Title: Danio rerio glrx5 Glutaredoxin-related protein 5, mitochondrial

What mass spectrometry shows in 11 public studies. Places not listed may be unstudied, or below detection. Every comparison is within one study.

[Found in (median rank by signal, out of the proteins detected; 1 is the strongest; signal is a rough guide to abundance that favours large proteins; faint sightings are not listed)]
* brain — #190 of 800 (1 study)
* ventricle — #600 of 5000 (1 study)
* atrium — #640 of 5300 (1 study)
* embryo — #830 of 3800 (1 study)
* heart atrium — #410 of 830 (1 study)
* endothelial cells — #660 of 2000 (1 study)
* liver — #1100 of 5200 (1 study)
* eye — #1100 of 2700 (1 study)
* PAC2 cells — #1700 of 6400 (1 study)
* sperm — #2000 of 4700 (1 study)
* larva — #2400 of 6000 (1 study)
* larval trunk — #2600 of 5700 (1 study)